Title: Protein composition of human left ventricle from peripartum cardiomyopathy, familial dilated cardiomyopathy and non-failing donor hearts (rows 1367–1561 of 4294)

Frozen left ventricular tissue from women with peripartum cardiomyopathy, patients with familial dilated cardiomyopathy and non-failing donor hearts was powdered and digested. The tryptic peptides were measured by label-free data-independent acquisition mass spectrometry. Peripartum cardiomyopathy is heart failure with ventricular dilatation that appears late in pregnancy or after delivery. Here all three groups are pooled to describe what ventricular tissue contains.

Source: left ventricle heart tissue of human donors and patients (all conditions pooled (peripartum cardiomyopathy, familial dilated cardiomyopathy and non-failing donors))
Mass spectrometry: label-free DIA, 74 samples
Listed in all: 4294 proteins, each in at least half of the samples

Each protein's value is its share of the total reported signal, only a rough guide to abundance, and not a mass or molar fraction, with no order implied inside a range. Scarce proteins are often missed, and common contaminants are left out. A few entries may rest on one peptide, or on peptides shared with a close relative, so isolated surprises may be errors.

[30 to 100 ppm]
ACTR1A
ACTR1B/ACTR1A
ADPRS
ALYREF
AMT
ATAD1
ATOX1
BCKDK
CAVIN3
CBR4
CLGN
CMA1
CMC2
COX20
CYRIB
DBNL
DDOST
DHTKD1
DNPEP
DPP7
EPHX2
ETFRF1
FAM136A
FILIP1
FMC1
GNB3/GNB1/GNB2
GSPT2
HHATL
HNRNPH2
L2HGDH
LACTB2
LAMP1
LCMT1
LMO7
LNPEP
MAP1A
MGLL
MICOS13
MTCH1
MTFR1L
NDUFC1
NENF
PABPC1/PABPC4
PCYT2
PITRM1
PPP1R12C
PPP1R13L
PPP2R2A
PSMB6
PSMD13
PSMD2
PSMD6
RAB18
RBBP4/RBBP7
RPL13A
RPL17
RPL27
RPS16
SET
SLC16A1
SPTB
SSR1
TCP1
TOMM40
TXLNB
TXNRD1
UBE2V2
UCHL3
UQCC6
URM1
VPS25
VPS26A
XPNPEP3
YBX3

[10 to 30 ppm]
AASS
ABRACL
ADO
ALCAM
APMAP
ARMT1
ARPC5
ARPC5L
ATAD3A
ATP1B3
ATPAF2
BST2
C7
CCDC141
CCT6B
CDC5L
CHCHD7
COL14A1
COL5A1
COMTD1
COPS4
COPS6
DAD1
DCAF17
DDB1
EIF3F
EIF4G1
EIF4G2
EML2
ENOPH1
ENSA
EXOC1
FARSA
FARSB
FDXR
FUBP1
GLRX3
GNAS
HLA-DRA
HMOX2
HNRNPH3/HNRNPH1/HNRNPH2
IQGAP1
KHSRP
KIZ
KPNA3/KPNA4
LACTB
LBP
LRRC59
LRRFIP2
LZIC
MRPS23
MRPS25
MRRF
MT-CO3
MTAP
MVP
MYPN
NAPG
NAPRT
NDUFAF5
NIPSNAP3A
NUCB2
NUDT19
NUDT4
OGDHL
PABPC4
PANK4
PARVB/PARVA
PDLIM7
PDPR
PLGRKT
PPP1R14C
PPP2R5A
PPP5C
PSMB3
PSMD11
PSMD4
PSMD7
PTGR3
PTMS
RACK1
RNPEP
RPL10
RPL13
RPL21
RPL26/RPL26L1
RPL36
RPL5
RPL9
RPS15
RRBP1
RTN4
SAR1B
SARNP
SARS1
SARS2
SFN/YWHAG/YWHAZ/…
SIRT5
SLC2A4
SLC35A4
SPARCL1
SRSF2
SRSF7
SSB
STOM
TIMM10
TIMM21
TIMM8B
TIMMDC1
TMA7
TOMM22
TOMM5
TPPP
TRAPPC3
TRIM28
TRIM55
TRIM63/TRIM54/TRIM55
TUBB8
VWA1
WBP2
XRCC5